Rattus norvegicus Ldah (Lipid droplet-associated hydrolase)

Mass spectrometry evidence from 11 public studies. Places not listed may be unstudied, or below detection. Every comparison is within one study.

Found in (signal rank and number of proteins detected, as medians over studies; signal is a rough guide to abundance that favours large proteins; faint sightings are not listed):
liver: rank 3000 of 5900 (2 studies, 2800 to 3300)
neurointermediate lobe of pituitary: rank 3400 of 7400 (2 studies, 3000 to 3900)
frontal cortex: rank 3600 of 6700 (1 study)
INS-1E cells: rank 4500 of 10000 (1 study)
kidney tubules: rank 3800 of 5900 (1 study)
kidney: rank 4400 of 7600 (2 studies, 3700 to 5000)
glomerulus: rank 4100 of 6200 (1 study)
bone marrow mesenchymal stromal cells: rank 4800 of 7300 (1 study)

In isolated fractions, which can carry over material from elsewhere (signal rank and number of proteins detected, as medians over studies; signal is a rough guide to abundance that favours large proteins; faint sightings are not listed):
liver, microsomes: rank 820 of 5400 (1 study)

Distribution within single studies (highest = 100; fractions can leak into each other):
fractions of INS-1E cells: membranes 100, whole 59, nucleus 14, cytoplasm 4

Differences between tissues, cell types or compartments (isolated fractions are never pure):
Rattus norvegicus brain; synaptic vesicle fraction vs synaptosome fraction: quantified only in Synaptic vesicles (n=3)
Rattus norvegicus INS-1E cells; cytoplasm vs total lysate: 21× lower (n=3)
Rattus norvegicus INS-1E cells; nucleus vs total lysate: 4.1× lower (n=3)